**Human plasma metabolites during recovery from antibiotics and bowel purge on a controlled omnivore diet**

Healthy adults on a controlled omnivore diet took oral vancomycin and neomycin on days 6–8 and a polyethylene glycol bowel purge on day 7 to deplete the gut microbiota. Plasma on day 15, about a week after treatment, is compared with plasma at baseline. Deoxycholic acid and its glycine conjugate are secondary bile acids that only gut bacteria can produce.

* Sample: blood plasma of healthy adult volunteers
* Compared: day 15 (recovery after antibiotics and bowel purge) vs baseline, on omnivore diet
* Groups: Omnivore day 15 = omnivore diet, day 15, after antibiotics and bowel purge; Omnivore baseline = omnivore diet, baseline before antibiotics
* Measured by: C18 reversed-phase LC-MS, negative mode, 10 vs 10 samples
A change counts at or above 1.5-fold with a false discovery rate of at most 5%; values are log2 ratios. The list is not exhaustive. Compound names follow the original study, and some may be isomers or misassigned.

Of 66 compounds compared, none was higher and 3 lower in “Omnivore day 15” than in “Omnivore baseline”.

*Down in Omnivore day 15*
Deoxycholic acid: -3.0, 9/10 agree; Glycodeoxycholic acid: -1.8, 10/10 agree; Eicosanedioic acid: -1.1, 10/10 agree.

A few metabolites remain lower, led by deoxycholic acid and glycodeoxycholic acid. This suggests that the bacteria converting primary into secondary bile acids had not fully returned a week after treatment.